== NFU1 iron-sulfur cluster scaffold homolog, mitochondrial (zgc:110319), Danio rerio ==

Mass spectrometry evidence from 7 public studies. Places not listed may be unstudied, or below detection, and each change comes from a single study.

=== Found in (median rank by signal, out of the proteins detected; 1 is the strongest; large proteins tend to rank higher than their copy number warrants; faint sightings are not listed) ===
ventricle — rank 1300 of 5000 (1 study)
atrium — rank 1700 of 5300 (1 study)
sperm — rank 1700 of 4700 (1 study)
eye — rank 1900 of 2700 (1 study)
embryo — rank 3000 of 5700 (2 studies, 1700 to 4200)
larval trunk — rank 3000 of 5700 (1 study)
liver — rank 2900 of 5200 (1 study)